Extracellular matrix proteins of cultured mouse periodontal ligament cells, hydroxylamine/guanidine extraction

Periodontal ligament cells were isolated from the molars of young male mice, grown for three weeks (the last two with ascorbic acid to support collagen production), and left to lay down their own matrix. Cellular material was then stripped away with detergent, and the insoluble matrix-rich remainder was solubilized in one step with hydroxylamine in guanidine hydrochloride. Hydroxylamine chemically cleaves proteins at asparagine–glycine bonds, which releases heavily cross-linked collagens that chaotropic buffers alone leave behind.

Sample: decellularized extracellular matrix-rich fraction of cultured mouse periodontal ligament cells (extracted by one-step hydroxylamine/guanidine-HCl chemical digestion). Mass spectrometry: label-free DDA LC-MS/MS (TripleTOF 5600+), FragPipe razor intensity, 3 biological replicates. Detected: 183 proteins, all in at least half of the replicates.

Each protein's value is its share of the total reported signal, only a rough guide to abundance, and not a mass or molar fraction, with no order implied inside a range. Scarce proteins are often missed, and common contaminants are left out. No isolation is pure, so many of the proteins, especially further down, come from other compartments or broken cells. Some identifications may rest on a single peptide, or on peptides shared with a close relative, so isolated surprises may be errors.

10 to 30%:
Gene	Accession	Protein name	Annotated in
Col1a1	P11087	Collagen alpha-1(I) chain	secreted and extracellular space
Col1a2	Q01149	Collagen alpha-2(I) chain	secreted and extracellular space

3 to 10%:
Gene name	Accession	Protein name	Annotated in
Actg1	P63260	Actin, cytoplasmic 2	cytoplasm and cytoskeleton
Col12a1	Q60847	Collagen alpha-1(XII) chain	secreted and extracellular space
Col3a1	P08121	Collagen alpha-1(III) chain	secreted and extracellular space
Col5a1	O88207	Collagen alpha-1(V) chain	secreted and extracellular space
Fbn1	Q61554	Fibrillin-1	secreted and extracellular space
Fn1	P11276	Fibronectin	secreted and extracellular space
Thbs1	P35441	Thrombospondin-1	secreted and cell surface

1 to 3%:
Symbol	Accession	Protein name	Annotated in
Col5a2	Q3U962	Collagen alpha-2(V) chain	secreted and extracellular space
Col6a1	Q04857	Collagen alpha-1(VI) chain	secreted and extracellular space
Col6a2	Q02788	Collagen alpha-2(VI) chain	secreted and extracellular space
Postn	Q62009	Periostin	Golgi and secreted

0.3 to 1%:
Gene name	Accession	Name	Annotated in
Col4a2	P08122	Collagen alpha-2(IV) chain	secreted and extracellular space
Emilin1	Q99K41	EMILIN-1	secreted and extracellular space
Fbln2	P37889	Fibulin-2	secreted and extracellular space
Hspg2	Q05793	Basement membrane-specific heparan sulfate proteoglycan core protein	secreted and extracellular space
Lgals1	P16045	Galectin-1	secreted and extracellular space
Myh11	O08638	Myosin-11	melanosome and cytoplasm
Myh9	Q8VDD5	Myosin-9	cytoplasm and cytoskeleton
Myl6	Q60605	Myosin light polypeptide 6	
Tnc	Q80YX1	Tenascin	secreted and extracellular space
Tnn	Q80Z71	Tenascin-N	secreted and extracellular space
Tpm1	P58771	Tropomyosin alpha-1 chain	cytoplasm and cytoskeleton
Vim	P20152	Vimentin	cytoplasm and cytoskeleton

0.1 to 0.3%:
Symbol	Accession	Protein name	Annotated in
Actb	P60710	Actin, cytoplasmic 1	cytoplasm and cytoskeleton
Anxa2	P07356	Annexin A2	secreted and extracellular space
Bgn	P28653	Biglycan	secreted and extracellular space
Col11a1	Q61245	Collagen alpha-1(XI) chain	secreted and extracellular space
Col2a1	P28481	Collagen alpha-1(II) chain	secreted and extracellular space
Col4a1	P02463	Collagen alpha-1(IV) chain	secreted and extracellular space
Col8a1	Q00780	Collagen alpha-1(VIII) chain	secreted and extracellular space
Emilin2	Q8K482	EMILIN-2	secreted and extracellular space
Fbln5	Q9WVH9	Fibulin-5	secreted and extracellular space
Fbn2	Q61555	Fibrillin-2	secreted and extracellular space
Fmod	P50608	Fibromodulin	secreted and extracellular space
Gapdh	P16858	Glyceraldehyde-3-phosphate dehydrogenase	cytoplasm and cytosol
H2bc7	P10853	Histone H2B type 1-F/J/L	nucleus and chromosome
Hspa5	P20029	Endoplasmic reticulum chaperone BiP	endoplasmic reticulum and melanosome
Lamb1	P02469	Laminin subunit beta-1	secreted and extracellular space
Lamc1	P02468	Laminin subunit gamma-1	secreted and extracellular space
Lmna	P48678	Prelamin-A/C	nucleus and nucleoplasm
Mfap2	P55002	Microfibrillar-associated protein 2	secreted and extracellular space
Myl12b	Q3THE2	Myosin regulatory light chain 12B	
Prss23	Q9D6X6	Serine protease 23	secreted
Serpinh1	P19324	Serpin H1	endoplasmic reticulum
Tuba1a	P68369	Tubulin alpha-1A chain	cytoplasm and cytoskeleton
Tubb5	P99024	Tubulin beta-5 chain	cytoplasm and cytoskeleton

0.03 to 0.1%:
Gene	Accession	Protein name	Annotated in
Actn4	P57780	Alpha-actinin-4	nucleus and cytoplasm
Aebp1	Q640N1	Adipocyte enhancer-binding protein 1	secreted and cytoplasm
Cav1	P49817	Caveolin-1	Golgi and cell membrane
Cltc	Q68FD5	Clathrin heavy chain 1	cytoplasmic vesicle membrane and membrane
Col10a1	Q05306	Collagen alpha-1(X) chain	secreted and extracellular space
Col14a1	Q80X19	Collagen alpha-1(XIV) chain	secreted and extracellular space
Col15a1	O35206	Collagen alpha-1(XV) chain	secreted and extracellular space
Ecm1	Q61508	Extracellular matrix protein 1	secreted and extracellular space
Eef1a1	P10126	Elongation factor 1-alpha 1	cytoplasm and nucleus
Eln	P54320	Elastin	secreted and extracellular space
F13a1	Q8BH61	Coagulation factor XIII A chain	cytoplasm and secreted
Fbln1	Q08879	Fibulin-1	secreted and extracellular space
Flna	Q8BTM8	Filamin-A	cytoplasm and cell cortex
Gsn	P13020	Gelsolin	cytoplasm and cytoskeleton
Gvin1	Q80SU7	Interferon-induced very large GTPase 1	cytoplasm and cytosol
H2az1	P0C0S6	Histone H2A.Z	nucleus and chromosome
H3c2	P84228	Histone H3.2	nucleus and chromosome
H4c1	P62806	Histone H4	nucleus and chromosome
Hnrnpa2b1	O88569	Heterogeneous nuclear ribonucleoproteins A2/B1	nucleus and nucleoplasm
Hsp90b1	P08113	Endoplasmin	endoplasmic reticulum and sarcoplasmic reticulum lumen
Hspa8	P63017	Heat shock cognate 71 kDa protein	cytoplasm and melanosome
Lama5	Q61001	Laminin subunit alpha-5	secreted and extracellular space
Lamb2	Q61292	Laminin subunit beta-2	secreted and extracellular space
Lgals3	P16110	Galectin-3	cytoplasm and nucleus
Loxl2	P58022	Lysyl oxidase homolog 2	secreted and extracellular space
Ltbp2	O08999	Latent-transforming growth factor beta-binding protein 2	secreted and extracellular space
Lum	P51885	Lumican	secreted and extracellular space
Mfap5	Q9QZJ6	Microfibrillar-associated protein 5	secreted and extracellular space
Myh10	Q61879	Myosin-10	cell projection and lamellipodium
Nid1	P10493	Nidogen-1	secreted and extracellular space
Nid2	O88322	Nidogen-2	secreted and extracellular space
Plec	Q9QXS1	Plectin	cytoplasm and cytoskeleton
Ppia	P17742	Peptidyl-prolyl cis-trans isomerase A	cytoplasm and secreted
Prdx1	P35700	Peroxiredoxin-1	cytoplasm
Prelp	Q9JK53	Prolargin	secreted and extracellular space
Ptx3	P48759	Pentraxin-related protein PTX3	secreted
S100a4	P07091	Protein S100-A4	secreted and nucleus
S100a6	P14069	Protein S100-A6	nucleus and cytoplasm
Slc25a4	P48962	ADP/ATP translocase 1	mitochondrion and membrane
Sptan1	P16546	Spectrin alpha chain, non-erythrocytic 1	cytoplasm and cytoskeleton
Tgfbi	P82198	Transforming growth factor-beta-induced protein ig-h3	secreted and extracellular space
Tgm2	P21981	Protein-glutamine gamma-glutamyltransferase 2	cytoplasm and cytosol
Tinagl1	Q99JR5	Tubulointerstitial nephritis antigen-like	secreted
Tpm2	P58774	Tropomyosin beta chain	cytoplasm and cytoskeleton
Tpm3	P21107	Tropomyosin alpha-3 chain	cytoplasm and cytoskeleton
Tpm4	Q6IRU2	Tropomyosin alpha-4 chain	cytoplasm and cytoskeleton
Ywhaz	P63101	14-3-3 protein zeta/delta	cytoplasm and melanosome

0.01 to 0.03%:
Gene name	Accession	Protein	Annotated in
Acat1	Q8QZT1	Acetyl-CoA acetyltransferase, mitochondrial	mitochondrion
Adamtsl4	Q80T21	ADAMTS-like protein 4	secreted and extracellular space
Anxa5	P48036	Annexin A5	
Aspn	Q99MQ4	Asporin	secreted and extracellular space
Calm1	P0DP26	Calmodulin-1	cytoplasm and cytoskeleton
Col18a1	P39061	Collagen alpha-1(XVIII) chain	secreted and extracellular space
Col8a2	P25318	Collagen alpha-2(VIII) chain	secreted and extracellular space
Ctsb	P10605	Cathepsin B	lysosome and melanosome
Flnb	Q80X90	Filamin-B	cytoplasm and cell cortex
Hnrnpa3	Q8BG05	Heterogeneous nuclear ribonucleoprotein A3	nucleus
Hsp90ab1	P11499	Heat shock protein HSP 90-beta	cytoplasm and melanosome
Igsf10	Q3V1M1	Immunoglobulin superfamily member 10	secreted
Iqgap1	Q9JKF1	Ras GTPase-activating-like protein IQGAP1	cell membrane and nucleus
Lama4	P97927	Laminin subunit alpha-4	secreted and extracellular space
Ltbp1	Q8CG19	Latent-transforming growth factor beta-binding protein 1	secreted and extracellular space
Myl1	P05977	Myosin light chain 1/3, skeletal muscle isoform	
Myo1c	Q9WTI7	Unconventional myosin-Ic	cytoplasm and nucleus
P4hb	P09103	Protein disulfide-isomerase	endoplasmic reticulum and melanosome
Pdia3	P27773	Protein disulfide-isomerase A3	endoplasmic reticulum and melanosome
Pgk1	P09411	Phosphoglycerate kinase 1	cytoplasm and cytosol
Pkm	P52480	Pyruvate kinase PKM	cytoplasm and nucleus
Rrbp1	Q99PL5	Ribosome-binding protein 1	endoplasmic reticulum
Serpine1	P22777	Plasminogen activator inhibitor 1	secreted
Slc25a5	P51881	ADP/ATP translocase 2	mitochondrion and membrane
Sptbn1	Q62261	Spectrin beta chain, non-erythrocytic 1	cytoplasm and cytoskeleton
Tagln	P37804	Transgelin	cytoplasm
Thbs2	Q03350	Thrombospondin-2	
Uba52	P62984	Ubiquitin-ribosomal protein eL40 fusion protein	cytoplasm and nucleus

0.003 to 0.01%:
Gene	Protein id	Name	Annotated in
Actn1	Q7TPR4	Alpha-actinin-1	cytoplasm and cytoskeleton
Anxa1	P10107	Annexin A1	nucleus and cytoplasm
Atp5f1b	P56480	ATP synthase F(1) complex catalytic subunit beta, mitochondrial	mitochondrion
Capza2	P47754	F-actin-capping protein subunit alpha-2	
Ccn5	Q9Z0G4	CCN family member 5	secreted
Cd44	P15379	CD44 antigen	cell membrane and cell projection
Clu	Q06890	Clusterin	secreted and nucleus
Coro1c	Q9WUM4	Coronin-1C	cell membrane and cell projection
Cpne2	P59108	Copine-2	cytoplasm and nucleus
Dbn1	Q9QXS6	Drebrin	cytoplasm and cell projection
Ddost	O54734	Dolichyl-diphosphooligosaccharide--protein glycosyltransferase 48 kDa subunit	endoplasmic reticulum
Fgf23	Q9EPC2	Fibroblast growth factor 23	secreted
Fscn1	Q61553	Fascin	cytoplasm and cytosol
Gnai2	P08752	Guanine nucleotide-binding protein G(i) subunit alpha-2	cytoplasm and cytoskeleton
H2ac21	Q64522	Histone H2A type 2-B	nucleus and chromosome
Hnrnpa1	P49312	Heterogeneous nuclear ribonucleoprotein A1	nucleus and cytoplasm
Hnrnph1	O35737	Heterogeneous nuclear ribonucleoprotein H	nucleus and nucleoplasm
Hspa9	P38647	Stress-70 protein, mitochondrial	mitochondrion and nucleus
Htra1	Q9R118	Serine protease HTRA1	cell membrane and secreted
Ldha	P06151	L-lactate dehydrogenase A chain	cytoplasm
Loxl1	P97873	Lysyl oxidase homolog 1	secreted and extracellular space
Mif	P34884	Macrophage migration inhibitory factor	secreted and cytoplasm
Mtco2	P00405	Cytochrome c oxidase subunit 2	mitochondrion
Myadm	O35682	Myeloid-associated differentiation marker	membrane
Ncl	P09405	Nucleolin	nucleus and nucleolus
Pfn1	P62962	Profilin-1	cytoplasm and cytoskeleton
Ppib	P24369	Peptidyl-prolyl cis-trans isomerase B	endoplasmic reticulum and melanosome
Pxdn	Q3UQ28	Peroxidasin homolog	secreted and extracellular space
Rplp2	P99027	Large ribosomal subunit protein P2	
Rps28	P62858	Small ribosomal subunit protein eS28	cytoplasm and cytosol
S100a11	P50543	Protein S100-A11	cytoplasm and nucleus
Srpx2	Q8R054	Sushi repeat-containing protein SRPX2	secreted and cytoplasm
Tagln2	Q9WVA4	Transgelin-2	
Top2b	Q64511	DNA topoisomerase 2-beta	nucleus and nucleolus
Tpi1	P17751	Triosephosphate isomerase	cytoplasm
Tuba4a	P68368	Tubulin alpha-4A chain	cytoplasm and cytoskeleton
Tubb4b	P68372	Tubulin beta-4B chain	cytoplasm and cytoskeleton
Txndc5	Q91W90	Thioredoxin domain-containing protein 5	endoplasmic reticulum
Vdac3	Q60931	Non-selective voltage-gated ion channel VDAC3	mitochondrion and membrane

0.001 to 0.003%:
Gene	Accession	Description	Annotated in
Atp6v0d1	P51863	V-type proton ATPase subunit d 1	membrane and lysosome
Bst1	Q64277	ADP-ribosyl cyclase/cyclic ADP-ribose hydrolase 2	cell membrane
Capzb	P47757	F-actin-capping protein subunit beta	cytoplasm and cytoskeleton
Cct2	P80314	T-complex protein 1 subunit beta	cytoplasm
Cct6a	P80317	T-complex protein 1 subunit zeta	cytoplasm
Cnn3	Q9DAW9	Calponin-3	
Cttn	Q60598	Src substrate cortactin	cytoplasm and cytoskeleton
Flot1	O08917	Flotillin-1	cell membrane and endosome
Hnrnpk	P61979	Heterogeneous nuclear ribonucleoprotein K	cytoplasm and nucleus
Lrp1	Q91ZX7	Prolow-density lipoprotein receptor-related protein 1	cell membrane and membrane
Nedd4	P46935	E3 ubiquitin-protein ligase NEDD4	cytoplasm and nucleus
Ostc	Q78XF5	Oligosaccharyltransferase complex subunit OSTC	endoplasmic reticulum and membrane
Pdia6	Q922R8	Protein disulfide-isomerase A6	endoplasmic reticulum and cell membrane
Ptbp1	P17225	Polypyrimidine tract-binding protein 1	nucleus
Rplp0	P14869	Large ribosomal subunit protein uL10	nucleus and cytoplasm
Ssr4	Q62186	Translocon-associated protein subunit delta	endoplasmic reticulum
Tln1	P26039	Talin-1	cell projection and ruffle membrane
Vdac1	Q60932	Non-selective voltage-gated ion channel VDAC1	mitochondrion and cell membrane
Ywhae	P62259	14-3-3 protein epsilon	nucleus and cytoplasm

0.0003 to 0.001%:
Gene name	Accession	Protein	Annotated in
Eif4g1	Q6NZJ6	Eukaryotic translation initiation factor 4 gamma 1	cytoplasm and nucleus
Slc2a1	P17809	Solute carrier family 2, facilitated glucose transporter member 1	cell membrane and photoreceptor inner segment

Type I collagen chains lead the list, followed by fibronectin, type III and V collagens and fibrillin-1, as expected for a fibroblast-type matrix in which cross-linked fibrillar collagen and microfibrils become soluble only after chemical cleavage. Cytoskeletal proteins such as actins, smooth muscle myosin-11, vimentin and tropomyosin are residual cellular material that survived decellularization. Values are shares of total intensity, not absolute amounts, and the three replicates are cultures of cells pooled from eight mice rather than independent animals. This matrix was made by cells in culture and may differ from that of the native ligament.